Methionine aminopeptidase 2 (Metap2) in Rattus norvegicus

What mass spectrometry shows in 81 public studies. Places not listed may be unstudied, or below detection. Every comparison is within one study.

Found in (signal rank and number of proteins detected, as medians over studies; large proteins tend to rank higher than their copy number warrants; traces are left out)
INS-1 cells [rank 510 of 5000 (1 study)]
INS-1E cells [rank 840 of 6300 (2 studies, 620 to 1100)]
INS-1 832/13 cells [rank 630 of 3200 (1 study)]
thymus [rank 850 of 3800 (1 study)]
neurointermediate lobe of pituitary [rank 1200 of 7400 (2 studies, 1000 to 1400)]
heart primordium [rank 1300 of 7200 (1 study)]
heart ventricle [rank 700 of 2100 (1 study)]
cultured neuronal cells [rank 1200 of 6300 (1 study)]
primitive heart tube [rank 1400 of 7100 (1 study)]
cardiomyocytes [rank 1000 of 3500 (4 studies, 600 to 1900)]
oligodendrocyte precursor cells [rank 1000 of 3400 (1 study)]
spermatids [rank 1200 of 4200 (1 study)]
astrocytes [rank 1200 of 3700 (1 study)]
RCS cells [rank 1200 of 3400 (1 study)]
skeletal muscle [rank 1200 of 3400 (1 study)]
blood [rank 790 of 1400 (1 study)]
cortical neurons [rank 1200 of 3300 (2 studies, 1200 to 1300)]
PC12 cells [rank 1200 of 2700 (2 studies, 1000 to 1300)]
left ventricle [rank 1600 of 5400 (1 study)]
trigeminal ganglion [rank 1600 of 4800 (1 study)]
spermatocytes [rank 1500 of 4300 (1 study)]
testis [rank 1300 of 3000 (4 studies, 1000 to 1600)]
right ventricle [rank 1700 of 5300 (1 study)]
NR8383 cells [rank 1800 of 6000 (1 study)]
kidney [rank 1800 of 5100 (5 studies, 1100 to 2700)]
submandibular gland [rank 1700 of 4700 (1 study)]
lung [rank 1900 of 5100 (3 studies, 1200 to 1900)]
left atrium [rank 2000 of 5600 (1 study)]
spleen [rank 1400 of 2600 (1 study)]
right atrium [rank 2100 of 5700 (1 study)]
R28 cells [rank 1900 of 4200 (1 study)]
heart [rank 1900 of 4200 (9 studies, middle half 1400 to 2200)]
lateral septum [rank 1800 of 3800 (1 study)]
visual cortex [rank 1300 of 1900 (1 study)]
spinal cord [rank 2200 of 5500 (4 studies, 2000 to 3200)]
glomerulus [rank 2400 of 6200 (1 study)]
medial amygdala [rank 2100 of 4500 (1 study)]
cardiac fibroblasts [rank 1700 of 2800 (1 study)]
Sertoli cells [rank 2100 of 4400 (1 study)]
hippocampus [rank 2300 of 5200 (4 studies, 1900 to 2600)]
ovary [rank 1600 of 2300 (1 study)]
frontal cortex [rank 2400 of 5800 (2 studies, 2000 to 2900)]
heart left ventricle [rank 1900 of 3300 (4 studies, 1600 to 2600)]
liver [rank 1900 of 3500 (8 studies, middle half 1700 to 2100)]
bone marrow mesenchymal stromal cells [rank 2800 of 7300 (1 study)]
brain [rank 1900 of 3300 (5 studies, 1000 to 2400)]
kidney tubules [rank 2600 of 5900 (1 study)]
atrial cardiomyocytes [rank 2200 of 4400 (1 study)]
nucleus accumbens [rank 3100 of 5900 (2 studies, 2900 to 3200)]
cerebellum molecular layer [rank 2900 of 5100 (1 study)]
cerebellar white matter [rank 2900 of 4900 (1 study)]
medial prefrontal cortex [rank 3000 of 4500 (1 study)]

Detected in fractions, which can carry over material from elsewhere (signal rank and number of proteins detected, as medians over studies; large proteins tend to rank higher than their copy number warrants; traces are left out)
INS-1E cells, cytoplasm [rank 370 of 6800 (1 study)]
INS-1E cells, membranes [rank 1700 of 9300 (1 study)]

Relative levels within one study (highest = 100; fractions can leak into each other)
testis 100, skeletal muscle 77, kidney 51, lung 42
fractions of INS-1E cells: cytoplasm 100, whole 38, membranes 13, nucleus 6

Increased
right cerebral cortex of adult rats; MCAO with 7 days reperfusion vs sham: 1.6x (n=4)
membrane-enriched fraction of rat L6 myoblast cell line differentiated into myotubes; 3 days of differentiation vs undifferentiated myoblasts: 1.4x (n=3)
primary cells from DMBA-induced mammary tumours of female Wistar rats, expanded in culture; 3D spheroid culture vs 2D monolayer culture: 3.4x (n=5)

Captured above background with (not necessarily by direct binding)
RNA-interactome-capture pull-downs from cultured neonatal rat cardiomyocytes; UV crosslinked vs non-crosslinked, phenylephrine-treated cells: 3x (n=2)

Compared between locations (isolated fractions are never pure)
femoral bone tissue of rats; defect callus with scaffold vs contralateral bone, diabetic rats, 21 days: 1.3x lower (n=4)
Rattus norvegicus INS-1E cells; cytoplasm vs total lysate: 1.9x higher (n=3)
Rattus norvegicus INS-1E cells; membrane fraction vs total lysate: 3.5x lower (n=3)
Rattus norvegicus INS-1E cells; nucleus vs total lysate: 7x lower (n=3)
heart tissue of rats; left atrium vs left ventricle: 1.5x lower (n=3)
Rattus norvegicus; leg muscle vs kidney: 1.6x higher (n=4)
Rattus norvegicus; testis vs liver, both fresh frozen: 2.8x higher (n=4)
Rattus norvegicus; testis vs kidney: 2x higher (n=4)

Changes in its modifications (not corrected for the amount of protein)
S50 phosphorylation (P38062): differentiated rat L6 myotubes; hyperosmotic stress vs untreated: 2.8x higher (n=3)
S63 phosphorylation (P38062): differentiated rat L6 myotubes; hyperosmotic stress vs untreated: 1.7x lower (n=3)